# Felis catus CARHSP1 Calcium regulated heat stable protein 1

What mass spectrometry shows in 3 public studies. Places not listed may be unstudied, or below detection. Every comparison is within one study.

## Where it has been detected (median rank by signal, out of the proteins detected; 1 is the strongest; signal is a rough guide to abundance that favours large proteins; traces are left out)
- adipose tissue | #78 of 350 (1 study)
- oocytes | #520 of 3200 (1 study)
- blood serum | #600 of 1600 (1 study)
- connective tissue | #700 of 1800 (1 study)